Title: 12(13)-EpOME

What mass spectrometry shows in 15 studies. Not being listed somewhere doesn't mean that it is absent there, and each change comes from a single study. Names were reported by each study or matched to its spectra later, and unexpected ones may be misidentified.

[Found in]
* blood plasma (Homo sapiens) | 4 studies
* blood serum (Mus musculus) | 3 studies
* corpus luteum (Bos taurus) | 1 study
* umbilical cord blood plasma (Homo sapiens) | 1 study
* bronchoalveolar lavage fluid (Macaca mulatta) | 1 study
* blood plasma (Macaca mulatta) | 1 study
* left lung (Macaca mulatta) | 1 study
* right lung (Macaca mulatta) | 1 study
* trachea (Macaca mulatta) | 1 study
* adipose tissue (Mus musculus) | 1 study
* blood plasma (Mus musculus) | 1 study
* feces (Mus musculus) | 1 study
* cecal contents (Mus musculus) | 1 study
* blood plasma (Ovis aries) | 1 study
* adipose tissue (Ovis aries) | 1 study
* colon (Rattus norvegicus) | 1 study
* blood plasma (Rattus norvegicus) | 1 study

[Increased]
* NAFLD vs healthy control — blood plasma of adult humans — 1.6x (n=18)
* EPA-FFA vs control diet — blood plasma of male F344 Pirc rats — 3.3x (n=7)

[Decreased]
* coconut oil high-fat diet vs chow diet — blood plasma of male C57BL/6N mice fed for 24 weeks — 4.1x (n=4)